FI19443p1 (lqf), Drosophila melanogaster

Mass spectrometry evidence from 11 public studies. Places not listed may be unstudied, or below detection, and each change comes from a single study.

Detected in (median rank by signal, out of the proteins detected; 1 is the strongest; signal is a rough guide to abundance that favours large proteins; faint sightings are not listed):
• prepupa — rank 1100 of 6900 (1 study)
• head — rank 1600 of 5300 (3 studies, 1600 to 2200)
• S2R+ cells — rank 1500 of 4200 (1 study)
• midgut — rank 1000 of 1900 (2 studies, 850 to 1200)
• testis — rank 1800 of 5700 (1 study)
• larva — rank 1800 of 5100 (2 studies, 1400 to 2200)
• whole body — rank 2400 of 4900 (2 studies, 1800 to 3100)

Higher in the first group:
• midguts of w1118 Drosophila melanogaster animals; 0 h RPF vs -4 h RPF: 1.7-fold (n=4)

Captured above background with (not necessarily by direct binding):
• NeutrAvidin pull-downs of biotinylated proteins from fat body of Drosophila melanogaster larvae 6 h after wing imaginal disc ablation; cytosolic V5-TurboID vs lacZ without TurboID: 28-fold (n=3)
• NeutrAvidin pull-downs of biotinylated proteins from fat body of Drosophila melanogaster larvae 0 h after wing imaginal disc ablation; cytosolic V5-TurboID vs lacZ without TurboID: 16-fold (n=3)